rplp-1 (Large ribosomal subunit protein P1), Caenorhabditis elegans [P91913]

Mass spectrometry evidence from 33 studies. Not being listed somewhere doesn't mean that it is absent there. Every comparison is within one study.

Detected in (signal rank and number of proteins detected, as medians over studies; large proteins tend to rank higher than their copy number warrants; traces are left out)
- adult worm: no. 21 of 2100 (1 study)
- embryo: no. 41 of 1900 (1 study)
- whole body: no. 86 of 3300 (8 studies, middle half 36 to 220)
- gonad: no. 79 of 2500 (1 study)
- larva: no. 100 of 3300 (1 study)
- intestine: no. 93 of 2100 (1 study)
- germline: no. 55 of 720 (1 study)
- whole organism: no. 140 of 4100 (6 studies, 35 to 360)
- L4 larva: no. 110 of 1700 (1 study)
- whole worm: no. 110 of 1400 (1 study)
- dauer larva: no. 200 of 3100 (1 study)
- gravid adult: no. 250 of 3400 (1 study)
- young adult: no. 420 of 3000 (4 studies, 200 to 660)
- whole animal: no. 610 of 4700 (4 studies, 510 to 950)

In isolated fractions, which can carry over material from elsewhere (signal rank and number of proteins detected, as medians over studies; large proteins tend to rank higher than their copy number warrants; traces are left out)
- whole animal, polysomes: no. 16 of 2900 (1 study)
- whole-animal lysate, soluble fraction: no. 140 of 4000 (1 study)
- whole animal, insoluble fraction: no. 190 of 3900 (1 study)
- whole-animal lysate, insoluble fraction: no. 220 of 2700 (1 study)

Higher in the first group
- whole daf-2(e1370) mutant Caenorhabditis elegans larvae | L3 larvae (exiting dauer) vs dauer larvae | 2.4x (n=3)
- whole adult C. elegans worms | daf-2(e1370) vs wild type, both at day 15 of adulthood | 1.7x (n=4)

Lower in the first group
- single whole adult Caenorhabditis elegans worms | adult day 10 vs adult day 1 | 2.2x (n=10)
- single whole adult Caenorhabditis elegans worms | adult day 5 vs adult day 1 | 1.9x (n=11)
- insoluble fraction of lysate from non-synchronized hsp-17 deletion Caenorhabditis elegans heated at 37 °C | added Hsp16.2 vs no added chaperone | 2.2x (n=4)
- insoluble fraction of lysate from non-synchronized hsp-17 deletion Caenorhabditis elegans heated at 37 °C | added Sip1 vs no added chaperone | 2.4x (n=4)
- whole adult C. elegans worms | day 15 vs day 1 of adulthood, wild type | 1.7x (n=4)
- whole adult Caenorhabditis elegans worms fed E. coli HT115 | adult day 12 vs adult day 2, both control RNAi | 1.7x (n=5)

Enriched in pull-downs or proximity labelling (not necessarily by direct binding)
- anti-GFP pull-downs from RNase-treated embryo extracts of C. elegans expressing SUT-1::GFP | SUT-1::GFP pull-down vs control beads, RNase-treated extract | 8.5x (n=3)
- anti-GFP immunoprecipitates from Caenorhabditis elegans animals | ENDU-2::EGFP pull-down vs control pull-down | quantified only in ENDU-2 IP (n=2)